Title: GTP cyclohydrolase FolE2 (folE2), Staphylococcus aureus [Q2G0L1]

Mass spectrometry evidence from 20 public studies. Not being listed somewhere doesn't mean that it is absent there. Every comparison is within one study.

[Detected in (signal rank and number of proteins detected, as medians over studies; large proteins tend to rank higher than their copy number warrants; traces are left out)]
* cultured cells  #410 of 1300 (20 studies, middle half 370 to 480)

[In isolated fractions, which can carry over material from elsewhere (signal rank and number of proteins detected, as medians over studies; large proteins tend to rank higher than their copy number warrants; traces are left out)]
* cultured cells, culture medium  #350 of 1400 (1 study)

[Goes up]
* 500 µM 2,2-dipyridyl (6 h) vs untreated [Staphylococcus aureus USA300 LAC wild-type cells grown in TSB]: 2.2× (n=3)
* 6 µM L15 (5 h) vs DMSO [Staphylococcus aureus USA300 Lac (JE2) cells]: 2.6× (n=4)

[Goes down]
* 16 h vs 3 h of growth [secreted proteins from Staphylococcus aureus USA300 LAC cultures grown in TSB]: 1.8× (n=4)
* growth in milk vs growth on BHI [Staphylococcus aureus JE2 (MRSA) cultures grown on agar]: 1.8× (n=5)
* growth in milk vs growth on bovine serum [Staphylococcus aureus JE2 (MRSA) cultures grown on agar]: 1.9× (n=5)